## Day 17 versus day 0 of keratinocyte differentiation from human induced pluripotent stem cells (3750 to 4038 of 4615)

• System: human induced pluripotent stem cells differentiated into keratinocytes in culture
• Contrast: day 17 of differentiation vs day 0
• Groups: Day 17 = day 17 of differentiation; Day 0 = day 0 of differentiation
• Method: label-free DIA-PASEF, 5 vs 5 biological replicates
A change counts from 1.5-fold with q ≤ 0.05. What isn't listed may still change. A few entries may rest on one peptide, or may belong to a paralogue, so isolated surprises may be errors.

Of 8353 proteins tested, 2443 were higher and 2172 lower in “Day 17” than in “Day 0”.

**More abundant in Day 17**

| Symbol | Name | Fold | Replicates agreeing | q |
| --- | --- | --- | --- | --- |
| ZBTB34 | Zinc finger and BTB domain-containing protein 34 | 1.8× | 5/5 | 0.002 |
| APAF1 | Apoptotic protease-activating factor 1 | 1.8× | 5/5 | 0.0001 |
| CASP6 | Caspase-6 | 1.8× | 5/5 | 1e-05 |
| SLC7A6 | Y+L amino acid transporter 2 | 1.8× | 4/4 | 0.02 |
| PEX6 | Peroxisomal ATPase PEX6 | 1.8× | 5/5 | 0.003 |
| CHCHD6 | MICOS complex subunit MIC25 | 1.8× | 5/5 | 6e-05 |
| GSK3B | Glycogen synthase kinase-3 beta | 1.8× | 5/5 | 3e-05 |
| TGOLN2 | Trans-Golgi network integral membrane protein 2 | 1.8× | 5/5 | 0.003 |
| PHLDA3 | Pleckstrin homology-like domain family A member 3 | 1.8× | 4/4 | 0.01 |
| MTMR6 | Phosphatidylinositol-3,5-bisphosphate 3-phosphatase MTMR6 | 1.8× | 5/5 | 2e-05 |
| MTCL1 | Microtubule cross-linking factor 1 | 1.8× | 5/5 | 5e-05 |
| CPOX | Oxygen-dependent coproporphyrinogen-III oxidase, mitochondrial | 1.8× | 5/5 | 2e-05 |
| GALNS | N-acetylgalactosamine-6-sulfatase | 1.8× | 5/5 | 0.0004 |
| CHID1 | Chitinase domain-containing protein 1 | 1.8× | 5/5 | 1e-05 |
| CCDC85C | Coiled-coil domain-containing protein 85C | 1.8× | 5/5 | 9e-05 |
| PKD2 | Polycystin-2 | 1.8× | 5/5 | 6e-05 |
| TASP1 | Threonine aspartase 1 | 1.8× | 5/5 | 0.003 |
| RMC1 | Regulator of MON1-CCZ1 complex | 1.8× | 5/5 | 5e-05 |
| PML | Protein PML | 1.8× | 5/5 | 9e-06 |
| FLOT1 | Flotillin-1 | 1.8× | 5/5 | 3e-05 |
| PANK4 | 4'-phosphopantetheine phosphatase | 1.8× | 5/5 | 2e-05 |
| ISOC1 | Isochorismatase domain-containing protein 1 | 1.8× | 5/5 | 0.0002 |
| VPS50 | Syndetin | 1.8× | 5/5 | 4e-05 |
| GORASP2 | Golgi reassembly-stacking protein 2 | 1.8× | 5/5 | 3e-05 |
| TOR1AIP2 | Torsin-1A-interacting protein 2 | 1.8× | 5/5 | 5e-05 |
| CORO1C | Coronin-1C | 1.8× | 5/5 | 1e-05 |
| COPB2 | Coatomer subunit beta' | 1.8× | 5/5 | 1e-05 |
| RNF121 | E3 ubiquitin ligase RNF121 | 1.8× | 5/5 | 0.002 |
| PGRMC2 | Membrane-associated progesterone receptor component 2 | 1.8× | 5/5 | 4e-05 |
| VDAC3 | Non-selective voltage-gated ion channel VDAC3 | 1.8× | 5/5 | 0.0001 |
| NME3 | Nucleoside diphosphate kinase 3 | 1.8× | 5/5 | 3e-05 |
| RAB10 | Ras-related protein Rab-10 | 1.8× | 5/5 | 0.0001 |
| ALG9 | Alpha-1,2-mannosyltransferase ALG9 | 1.8× | 5/5 | 0.0008 |
| TOR1A | Torsin-1A | 1.8× | 5/5 | 2e-05 |
| ATP11A | Phospholipid-transporting ATPase IH | 1.8× | 5/5 | 0.0002 |
| GOSR2 | Golgi SNAP receptor complex member 2 | 1.8× | 5/5 | 0.0002 |
| IGFBP3 | Insulin-like growth factor-binding protein 3 | 1.8× | 2/2 | 0.04 |
| WRNIP1 | ATPase WRNIP1 | 1.8× | 5/5 | 5e-05 |
| ZZEF1 | Zinc finger ZZ-type and EF-hand domain-containing protein 1 | 1.8× | 5/5 | 0.0001 |
| PDXDC1 | Pyridoxal-dependent decarboxylase domain-containing protein 1 | 1.8× | 5/5 | 8e-06 |
| CALU | Calumenin | 1.8× | 5/5 | 5e-05 |
| NSUN4 | 5-cytosine rRNA methyltransferase NSUN4 | 1.8× | 5/5 | 0.001 |
| SLC33A1 | Acetyl-coenzyme A transporter 1 | 1.7× | 5/5 | 0.0001 |
| BCS1L | Mitochondrial chaperone BCS1 | 1.7× | 5/5 | 0.0003 |
| TM9SF3 | Transmembrane 9 superfamily member 3 | 1.7× | 5/5 | 2e-05 |
| B4GALT7 | Beta-1,4-galactosyltransferase 7 | 1.7× | 5/5 | 0.0005 |
| MAGT1 | Dolichyl-diphosphooligosaccharide--protein glycosyltransferase subunit MAGT1 | 1.7× | 5/5 | 0.0001 |
| CAB39 | Calcium-binding protein 39 | 1.7× | 5/5 | 2e-05 |
| ZFYVE21 | Zinc finger FYVE domain-containing protein 21 | 1.7× | 5/5 | 0.0002 |
| NEK9 | Serine/threonine-protein kinase Nek9 | 1.7× | 5/5 | 3e-05 |
| PHKA2 | Phosphorylase b kinase regulatory subunit alpha, liver isoform | 1.7× | 5/5 | 2e-05 |
| UBL3 | Ubiquitin-like protein 3 | 1.7× | 5/5 | 0.001 |
| RAB1B | Ras-related protein Rab-1B | 1.7× | 5/5 | 1e-05 |
| NAGLU | Alpha-N-acetylglucosaminidase | 1.7× | 5/5 | 9e-05 |
| KIT | Mast/stem cell growth factor receptor Kit | 1.7× | 3/3 | 0.005 |
| TMEM104 | Transmembrane protein 104 | 1.7× | 5/5 | 0.0001 |
| RNASEL | 2-5A-dependent ribonuclease | 1.7× | 5/5 | 0.003 |
| HERC4 | Probable E3 ubiquitin-protein ligase HERC4 | 1.7× | 5/5 | 4e-05 |
| PWWP2B | PWWP domain-containing protein 2B | 1.7× | 4/4 | 0.006 |
| BPHL | Serine hydrolase BPHL | 1.7× | 5/5 | 8e-05 |
| ELAC1 | Zinc phosphodiesterase ELAC protein 1 | 1.7× | 5/5 | 0.005 |
| SHFL | Shiftless antiviral inhibitor of ribosomal frameshifting protein | 1.7× | 5/5 | 0.007 |
| CASTOR1 | Cytosolic arginine sensor for mTORC1 subunit 1 | 1.7× | 5/5 | 0.001 |
| POFUT2 | GDP-fucose protein O-fucosyltransferase 2 | 1.7× | 5/5 | 0.0001 |
| GPAA1 | GPI-anchor transamidase component GPAA1 | 1.7× | 5/5 | 0.0005 |
| NYNRIN | Protein NYNRIN | 1.7× | 5/5 | 4e-05 |
| HMGN4 | High mobility group nucleosome-binding domain-containing protein 4 | 1.7× | 5/5 | 0.02 |
| DLG1 | Disks large homolog 1 | 1.7× | 5/5 | 4e-05 |
| NF2 | Merlin | 1.7× | 5/5 | 3e-05 |
| SEC24A | Protein transport protein Sec24A | 1.7× | 5/5 | 2e-05 |
| BLOC1S6 | Biogenesis of lysosome-related organelles complex 1 subunit 6 | 1.7× | 3/3 | 0.02 |
| LAMTOR2 | Ragulator complex protein LAMTOR2 | 1.7× | 5/5 | 0.0001 |
| FYTTD1 | UAP56-interacting factor | 1.7× | 5/5 | 0.0001 |
| CYTH2 | Cytohesin-2 | 1.7× | 5/5 | 4e-05 |
| NIBAN1 | Protein Niban 1 | 1.7× | 4/5 | 0.02 |
| RAB11B | Ras-related protein Rab-11B | 1.7× | 5/5 | 5e-05 |
| WDTC1 | WD and tetratricopeptide repeats protein 1 | 1.7× | 5/5 | 0.001 |
| DDI1 | Protein DDI1 homolog 1 | 1.7× | 4/4 | 0.001 |
| ATP5F1E | ATP synthase F(1) complex subunit epsilon, mitochondrial | 1.7× | 5/5 | 0.0004 |
| RABGAP1L | Rab GTPase-activating protein 1-like | 1.7× | 5/5 | 0.0001 |
| TNFAIP1 | BTB/POZ domain-containing adapter for CUL3-mediated RhoA degradation protein 2 | 1.7× | 5/5 | 0.007 |
| TIGAR | Fructose-2,6-bisphosphatase TIGAR | 1.7× | 5/5 | 5e-05 |
| MAP2K4 | Dual specificity mitogen-activated protein kinase kinase 4 | 1.7× | 5/5 | 0.0001 |
| RPN2 | Dolichyl-diphosphooligosaccharide--protein glycosyltransferase subunit 2 | 1.7× | 5/5 | 1e-05 |
| ARFRP1 | ADP-ribosylation factor-related protein 1 | 1.7× | 5/5 | 0.0005 |
| KRT84 | Keratin, type II cuticular Hb4 | 1.7× | 5/5 | 0.02 |
| TTC7B | Tetratricopeptide repeat protein 7B | 1.7× | 5/5 | 0.0005 |
| CAMSAP2 | Calmodulin-regulated spectrin-associated protein 2 | 1.7× | 5/5 | 0.0004 |
| OS9 | Protein OS-9 | 1.7× | 5/5 | 0.0005 |
| SYNE4 | Nesprin-4 | 1.7× | 5/5 | 0.005 |
| ZNF362 | Zinc finger protein 362 | 1.7× | 5/5 | 4e-05 |
| DVL3 | Segment polarity protein dishevelled homolog DVL-3 | 1.7× | 5/5 | 0.0006 |
| ROCK2 | Rho-associated protein kinase 2 | 1.7× | 5/5 | 1e-05 |
| TRIO | Triple functional domain protein | 1.7× | 5/5 | 6e-05 |
| NCKAP1 | Nck-associated protein 1 | 1.7× | 5/5 | 3e-05 |
| AP5B1 | AP-5 complex subunit beta-1 | 1.7× | 5/5 | 0.0003 |
| SNX7 | Sorting nexin-7 | 1.7× | 5/5 | 0.0001 |
| UNC93B1 | Protein unc-93 homolog B1 | 1.7× | 5/5 | 0.003 |
| COG3 | Conserved oligomeric Golgi complex subunit 3 | 1.7× | 5/5 | 5e-05 |
| MCTS1 | Malignant T-cell-amplified sequence 1 | 1.7× | 5/5 | 0.0003 |
| SPHK2 | Sphingosine kinase 2 | 1.7× | 5/5 | 0.001 |
| CTDSP1 | Carboxy-terminal domain RNA polymerase II polypeptide A small phosphatase 1 | 1.7× | 4/4 | 0.003 |
| ECHS1 | Enoyl-CoA hydratase, mitochondrial | 1.7× | 5/5 | 0.0001 |
| TECPR1 | Tectonin beta-propeller repeat-containing protein 1 | 1.7× | 5/5 | 0.0008 |
| AKR1B1 | Aldo-keto reductase family 1 member B1 | 1.7× | 5/5 | 1e-05 |
| GNA14 | Guanine nucleotide-binding protein subunit alpha-14 | 1.7× | 5/5 | 0.002 |
| ADAM17 | Disintegrin and metalloproteinase domain-containing protein 17 | 1.7× | 5/5 | 9e-05 |
| CHD3 | Chromodomain-helicase-DNA-binding protein 3 | 1.7× | 5/5 | 0.0007 |
| CLTC | Clathrin heavy chain 1 | 1.7× | 5/5 | 1e-05 |
| ADK | Adenosine kinase | 1.7× | 5/5 | 2e-05 |
| SYVN1 | E3 ubiquitin-protein ligase synoviolin | 1.7× | 5/5 | 0.0001 |
| SCAPER | S phase cyclin A-associated protein in the endoplasmic reticulum | 1.7× | 5/5 | 0.005 |
| VPS29 | Vacuolar protein sorting-associated protein 29 | 1.7× | 5/5 | 2e-05 |
| PDPK1 | 3-phosphoinositide-dependent protein kinase 1 | 1.7× | 5/5 | 0.0001 |
| PSMD9 | 26S proteasome non-ATPase regulatory subunit 9 | 1.7× | 5/5 | 5e-05 |
| MGAT1 | Alpha-1,3-mannosyl-glycoprotein 2-beta-N-acetylglucosaminyltransferase | 1.7× | 5/5 | 5e-05 |
| CYBC1 | Cytochrome b-245 chaperone 1 | 1.7× | 5/5 | 0.0008 |
| DOCK11 | Dedicator of cytokinesis protein 11 | 1.7× | 5/5 | 0.0002 |
| SLC36A1 | Proton-coupled amino acid transporter 1 | 1.7× | 4/4 | 0.02 |
| WDR1 | WD repeat-containing protein 1 | 1.7× | 5/5 | 1e-05 |
| MAP3K2 | Mitogen-activated protein kinase kinase kinase 2 | 1.7× | 5/5 | 0.0005 |
| ARHGEF11 | Rho guanine nucleotide exchange factor 11 | 1.7× | 5/5 | 0.0006 |
| SORT1 | Sortilin | 1.7× | 5/5 | 0.0001 |
| RNF123 | E3 ubiquitin-protein ligase RNF123 | 1.7× | 5/5 | 0.0002 |
| TJP2 | Tight junction protein 2 | 1.7× | 5/5 | 3e-05 |
| SYNJ2 | Synaptojanin-2 | 1.7× | 5/5 | 0.0008 |
| KTN1 | Kinectin | 1.7× | 5/5 | 2e-05 |
| FHIP1B | FHF complex subunit HOOK-interacting protein 1B | 1.7× | 5/5 | 0.001 |
| FBXW2 | F-box/WD repeat-containing protein 2 | 1.7× | 5/5 | 0.0009 |
| POMGNT1 | Protein O-linked-mannose beta-1,2-N-acetylglucosaminyltransferase 1 | 1.7× | 5/5 | 0.0002 |
| PAFAH2 | Platelet-activating factor acetylhydrolase 2, cytoplasmic | 1.7× | 5/5 | 5e-05 |
| NR2F6 | Nuclear receptor subfamily 2 group F member 6 | 1.7× | 5/5 | 4e-05 |
| NR2C2 | Nuclear receptor subfamily 2 group C member 2 | 1.7× | 5/5 | 0.0006 |
| RO60 | RNA-binding protein RO60 | 1.7× | 5/5 | 0.0001 |
| ARCN1 | Coatomer subunit delta | 1.7× | 5/5 | 9e-06 |
| LDLR | Low-density lipoprotein receptor | 1.7× | 5/5 | 0.0001 |
| B3GALT6 | Beta-1,3-galactosyltransferase 6 | 1.7× | 5/5 | 0.0009 |
| RAB40C | Ras-related protein Rab-40C | 1.7× | 5/5 | 0.005 |
| SCYL2 | SCY1-like protein 2 | 1.7× | 5/5 | 4e-05 |
| PDE12 | 2',5'-phosphodiesterase 12 | 1.7× | 5/5 | 2e-05 |
| ZNF148 | Zinc finger protein 148 | 1.7× | 4/5 | 0.01 |
| CS | Citrate synthase, mitochondrial | 1.7× | 5/5 | 0.0001 |
| PLEKHA4 | Pleckstrin homology domain-containing family A member 4 | 1.7× | 3/3 | 0.03 |
| C17orf75 | Protein Njmu-R1 | 1.7× | 5/5 | 0.0002 |
| LIN7C | Protein lin-7 homolog C | 1.7× | 5/5 | 0.0005 |

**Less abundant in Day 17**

| Symbol | Name | Fold | Replicates agreeing | q |
| --- | --- | --- | --- | --- |
| RBM8A | RNA-binding protein 8A | 1.6× | 5/5 | 0.0002 |
| DHODH | Dihydroorotate dehydrogenase (quinone), mitochondrial | 1.6× | 5/5 | 2e-05 |
| TLK1 | Serine/threonine-protein kinase tousled-like 1 | 1.6× | 5/5 | 0.002 |
| EXTL2 | Exostosin-like 2 | 1.6× | 5/5 | 6e-05 |
| ZNF292 | Zinc finger protein 292 | 1.6× | 5/5 | 0.0005 |
| KIAA1671 | Uncharacterized protein KIAA1671 | 1.6× | 5/5 | 8e-05 |
| EIF4E2 | Eukaryotic translation initiation factor 4E type 2 | 1.6× | 5/5 | 3e-05 |
| CASP3 | Caspase-3 | 1.6× | 5/5 | 0.0005 |
| SCAP | Sterol regulatory element-binding protein cleavage-activating protein | 1.6× | 5/5 | 0.0007 |
| NDUFAF2 | NADH dehydrogenase [ubiquinone] 1 alpha subcomplex assembly factor 2 | 1.6× | 5/5 | 0.0001 |
| DDX50 | ATP-dependent RNA helicase DDX50 | 1.6× | 5/5 | 4e-05 |
| DTD1 | D-aminoacyl-tRNA deacylase 1 | 1.6× | 5/5 | 0.0002 |
| LONRF2 | LON peptidase N-terminal domain and RING finger protein 2 | 1.6× | 5/5 | 0.0002 |
| SMARCB1 | SWI/SNF-related matrix-associated actin-dependent regulator of chromatin subfamily B member 1 | 1.6× | 5/5 | 0.001 |
| PIR | Pirin | 1.6× | 5/5 | 0.0003 |
| TCEAL4 | Transcription elongation factor A protein-like 4 | 1.6× | 5/5 | 0.0002 |
| TTC28 | Tetratricopeptide repeat protein 28 | 1.6× | 5/5 | 0.0005 |
| SNRNP70 | U1 small nuclear ribonucleoprotein 70 kDa | 1.6× | 5/5 | 2e-05 |
| VPS13A | Intermembrane lipid transfer protein VPS13A | 1.6× | 5/5 | 0.0006 |
| SMCHD1 | Structural maintenance of chromosomes flexible hinge domain-containing protein 1 | 1.6× | 5/5 | 7e-05 |
| KIF7 | Kinesin-like protein KIF7 | 1.6× | 5/5 | 0.001 |
| TRAPPC2L | Trafficking protein particle complex subunit 2-like protein | 1.6× | 5/5 | 0.006 |
| FGFR2 | Fibroblast growth factor receptor 2 | 1.6× | 5/5 | 0.0003 |
| PA2G4 | Proliferation-associated protein 2G4 | 1.6× | 5/5 | 3e-05 |
| CLN6 | Ceroid-lipofuscinosis neuronal protein 6 | 1.6× | 5/5 | 9e-05 |
| NAA25 | N-alpha-acetyltransferase 25, NatB auxiliary subunit | 1.6× | 5/5 | 2e-05 |
| KAT8 | Histone acetyltransferase KAT8 | 1.6× | 5/5 | 0.0004 |
| DHX9 | ATP-dependent RNA helicase A | 1.6× | 5/5 | 3e-05 |
| HBS1L | HBS1-like protein | 1.6× | 5/5 | 2e-05 |
| TRUB1 | Pseudouridylate synthase TRUB1 | 1.6× | 5/5 | 0.0006 |
| CSNK2B | Casein kinase II subunit beta | 1.6× | 5/5 | 0.0005 |
| RBMX | RNA-binding motif protein, X chromosome | 1.6× | 5/5 | 8e-05 |
| MYO5C | Unconventional myosin-Vc | 1.6× | 4/4 | 0.007 |
| RPL10A | Large ribosomal subunit protein uL1 | 1.6× | 5/5 | 2e-05 |
| TRPC4AP | Short transient receptor potential channel 4-associated protein | 1.6× | 5/5 | 0.003 |
| SRSF11 | Serine/arginine-rich splicing factor 11 | 1.6× | 5/5 | 7e-05 |
| TFRC | Transferrin receptor protein 1 | 1.6× | 5/5 | 4e-05 |
| CCT3 | T-complex protein 1 subunit gamma | 1.6× | 5/5 | 4e-05 |
| DEK | Protein DEK | 1.6× | 5/5 | 2e-05 |
| EXTL3 | Exostosin-like 3 | 1.6× | 5/5 | 0.0004 |
| RPL13 | Large ribosomal subunit protein eL13 | 1.6× | 5/5 | 8e-05 |
| NUDT16L1 | Tudor-interacting repair regulator protein | 1.6× | 5/5 | 3e-05 |
| EIF1AD | Probable RNA-binding protein EIF1AD | 1.6× | 5/5 | 0.002 |
| SMYD3 | Histone-lysine N-methyltransferase SMYD3 | 1.6× | 5/5 | 0.0002 |
| CTBP2 | C-terminal-binding protein 2 | 1.6× | 5/5 | 5e-05 |
| RBM23 | Probable RNA-binding protein 23 | 1.6× | 4/5 | 0.01 |
| TFDP1 | Transcription factor Dp-1 | 1.6× | 4/5 | 0.05 |
| SLC6A9 | Sodium- and chloride-dependent glycine transporter 1 | 1.6× | 5/5 | 0.007 |
| QKI | KH domain-containing RNA-binding protein QKI | 1.6× | 5/5 | 0.0002 |
| ITM2B | Integral membrane protein 2B | 1.6× | 5/5 | 0.005 |
| PNN | Pinin | 1.6× | 5/5 | 5e-05 |
| RBBP7 | Histone-binding protein RBBP7 | 1.6× | 5/5 | 0.0001 |
| CEP76 | Centrosomal protein of 76 kDa | 1.6× | 5/5 | 0.002 |
| COX7A2L | Cytochrome c oxidase subunit 7A2-like, mitochondrial | 1.6× | 5/5 | 0.0004 |
| ARPP19 | cAMP-regulated phosphoprotein 19 | 1.6× | 5/5 | 0.003 |
| WDR70 | WD repeat-containing protein 70 | 1.6× | 5/5 | 0.0001 |
| SLC4A7 | Sodium bicarbonate cotransporter 3 | 1.6× | 5/5 | 0.0004 |
| CTCF | Transcriptional repressor CTCF | 1.6× | 5/5 | 4e-05 |
| FNBP1 | Formin-binding protein 1 | 1.6× | 5/5 | 0.001 |
| LZTS1 | Leucine zipper putative tumor suppressor 1 | 1.6× | 5/5 | 0.01 |
| TIMM13 | Mitochondrial import inner membrane translocase subunit Tim13 | 1.6× | 5/5 | 0.003 |
| PLEKHG2 | Pleckstrin homology domain-containing family G member 2 | 1.6× | 5/5 | 0.002 |
| WDR33 | pre-mRNA 3' end processing protein WDR33 | 1.6× | 5/5 | 8e-05 |
| AGO1 | Protein argonaute-1 | 1.6× | 5/5 | 0.0003 |
| C5orf52 | Uncharacterized protein C5orf52 | 1.6× | 5/5 | 0.01 |
| PDCD2 | Programmed cell death protein 2 | 1.6× | 5/5 | 0.0004 |
| ARHGAP42 | Rho GTPase-activating protein 42 | 1.6× | 5/5 | 0.004 |
| NDRG4 | Protein NDRG4 | 1.6× | 4/4 | 0.004 |
| SPART | Spartin | 1.6× | 5/5 | 5e-05 |
| WWC2 | Protein WWC2 | 1.6× | 5/5 | 0.001 |
| ZC3H18 | Zinc finger CCCH domain-containing protein 18 | 1.6× | 5/5 | 8e-05 |
| XPO1 | Exportin-1 | 1.6× | 5/5 | 3e-05 |
| PCF11 | Pre-mRNA cleavage complex 2 protein Pcf11 | 1.6× | 5/5 | 0.0004 |
| TMEM70 | Transmembrane protein 70, mitochondrial | 1.6× | 5/5 | 0.0002 |
| SMN1 | Survival motor neuron protein | 1.6× | 5/5 | 0.0001 |
| POLR2A | DNA-directed RNA polymerase II subunit RPB1 | 1.6× | 5/5 | 3e-05 |
| THADA | tRNA (32-2'-O)-methyltransferase regulator THADA | 1.6× | 5/5 | 0.0001 |
| DROSHA | Ribonuclease 3 | 1.6× | 5/5 | 0.003 |
| HNRNPM | Heterogeneous nuclear ribonucleoprotein M | 1.6× | 5/5 | 1e-05 |
| DNA2 | DNA replication ATP-dependent helicase/nuclease DNA2 | 1.6× | 5/5 | 0.007 |
| MEPCE | 7SK snRNA methylphosphate capping enzyme | 1.6× | 5/5 | 0.003 |
| POLR3A | DNA-directed RNA polymerase III subunit RPC1 | 1.6× | 5/5 | 7e-05 |
| RAD21 | Double-strand-break repair protein rad21 homolog | 1.6× | 5/5 | 5e-05 |
| FASTKD1 | FAST kinase domain-containing protein 1, mitochondrial | 1.6× | 5/5 | 0.0007 |
| ZNF580 | Zinc finger protein 580 | 1.6× | 5/5 | 0.002 |
| LPCAT1 | Lysophosphatidylcholine acyltransferase 1 | 1.6× | 5/5 | 3e-05 |
| IQGAP3 | Ras GTPase-activating-like protein IQGAP3 | 1.6× | 5/5 | 0.001 |
| NAA16 | N-alpha-acetyltransferase 16, NatA auxiliary subunit | 1.6× | 5/5 | 8e-05 |
| FAM241B | Protein FAM241B | 1.6× | 4/5 | 0.04 |
| ABL1 | Tyrosine-protein kinase ABL1 | 1.6× | 5/5 | 0.001 |
| GPN1 | GPN-loop GTPase 1 | 1.6× | 5/5 | 0.0001 |
| PLRG1 | Pleiotropic regulator 1 | 1.6× | 5/5 | 7e-05 |
| RPRD2 | Regulation of nuclear pre-mRNA domain-containing protein 2 | 1.6× | 5/5 | 9e-05 |
| TBCD | Tubulin-specific chaperone D | 1.6× | 5/5 | 0.0003 |
| SFPQ | Splicing factor, proline- and glutamine-rich | 1.6× | 5/5 | 4e-05 |
| TRIM28 | Transcription intermediary factor 1-beta | 1.6× | 5/5 | 4e-05 |
| LSM12 | Protein LSM12 | 1.6× | 4/5 | 0.006 |
| MARCHF7 | E3 ubiquitin-protein ligase MARCHF7 | 1.6× | 5/5 | 0.02 |
| GLUL | Glutamine synthetase | 1.6× | 5/5 | 0.0005 |
| PIN4 | Peptidyl-prolyl cis-trans isomerase NIMA-interacting 4 | 1.6× | 5/5 | 0.0004 |
| RPS7 | Small ribosomal subunit protein eS7 | 1.6× | 5/5 | 8e-05 |
| WDR89 | WD repeat-containing protein 89 | 1.6× | 5/5 | 0.001 |
| MBTD1 | MBT domain-containing protein 1 | 1.6× | 5/5 | 0.001 |
| SUPT5H | Transcription elongation factor SPT5 | 1.6× | 5/5 | 2e-05 |
| SNUPN | Snurportin-1 | 1.6× | 5/5 | 0.002 |
| PPP1R10 | Serine/threonine-protein phosphatase 1 regulatory subunit 10 | 1.6× | 5/5 | 0.0001 |
| BRD7 | Bromodomain-containing protein 7 | 1.6× | 5/5 | 0.0001 |
| NFX1 | Transcriptional repressor NF-X1 | 1.6× | 5/5 | 0.0008 |
| HNRNPA1 | Heterogeneous nuclear ribonucleoprotein A1 | 1.6× | 5/5 | 4e-05 |
| ELL | RNA polymerase II elongation factor ELL | 1.6× | 5/5 | 0.002 |
| HAUS5 | HAUS augmin-like complex subunit 5 | 1.6× | 5/5 | 0.0003 |
| WAC | WW domain-containing adapter protein with coiled-coil | 1.6× | 5/5 | 0.0009 |
| MAGED4 | Melanoma-associated antigen D4 | 1.6× | 5/5 | 0.0007 |
| RPL14 | Large ribosomal subunit protein eL14 | 1.6× | 5/5 | 0.0002 |
| IBTK | Inhibitor of Bruton tyrosine kinase | 1.6× | 5/5 | 0.001 |
| CAAP1 | Caspase activity and apoptosis inhibitor 1 | 1.6× | 5/5 | 0.0003 |
| DRG1 | Developmentally-regulated GTP-binding protein 1 | 1.6× | 5/5 | 2e-05 |
| TXNDC16 | Thioredoxin domain-containing protein 16 | 1.6× | 5/5 | 0.003 |
| R3HCC1 | R3H and coiled-coil domain-containing protein 1 | 1.6× | 5/5 | 0.0006 |
| PKNOX1 | Homeobox protein PKNOX1 | 1.6× | 5/5 | 0.008 |
| SMC1A | Structural maintenance of chromosomes protein 1A | 1.6× | 5/5 | 3e-05 |
| POLR3F | DNA-directed RNA polymerase III subunit RPC6 | 1.6× | 5/5 | 0.0001 |
| PPP4R2 | Serine/threonine-protein phosphatase 4 regulatory subunit 2 | 1.6× | 5/5 | 9e-05 |
| RPL34 | Large ribosomal subunit protein eL34 | 1.6× | 5/5 | 0.0008 |
| MMS22L | Protein MMS22-like | 1.6× | 5/5 | 0.001 |
| KRI1 | Protein KRI1 homolog | 1.6× | 5/5 | 0.001 |
| ZNF771 | Zinc finger protein 771 | 1.6× | 4/4 | 0.02 |
| NEIL2 | Endonuclease 8-like 2 | 1.6× | 4/5 | 0.01 |
| FBN3 | Fibrillin-3 | 1.6× | 5/5 | 0.002 |
| ADGRL2 | Adhesion G protein-coupled receptor L2 | 1.6× | 5/5 | 0.0002 |
| CFAP36 | Cilia- and flagella-associated protein 36 | 1.6× | 4/5 | 0.02 |
| CASP2 | Caspase-2 | 1.6× | 5/5 | 0.0003 |
| HIGD2A | HIG1 domain family member 2A, mitochondrial | 1.6× | 5/5 | 0.005 |
| NKRF | NF-kappa-B-repressing factor | 1.6× | 5/5 | 0.0003 |
| MSN | Moesin | 1.6× | 5/5 | 2e-05 |
| EIF5 | Eukaryotic translation initiation factor 5 | 1.6× | 5/5 | 7e-05 |
| TUBB2B | Tubulin beta-2B chain | 1.6× | 5/5 | 0.0007 |
| HNRNPH3 | Heterogeneous nuclear ribonucleoprotein H3 | 1.6× | 5/5 | 0.0002 |
| UBL5 | Ubiquitin-like protein 5 | 1.6× | 5/5 | 0.001 |
| RWDD4 | RWD domain-containing protein 4 | 1.6× | 5/5 | 0.006 |
| PCBP3 | Poly(rC)-binding protein 3 | 1.6× | 5/5 | 0.0006 |
| INSR | Insulin receptor | 1.6× | 5/5 | 0.002 |
| WBP11 | WW domain-binding protein 11 | 1.6× | 5/5 | 0.0001 |
| SMPD2 | Sphingomyelin phosphodiesterase 2 | 1.6× | 5/5 | 0.006 |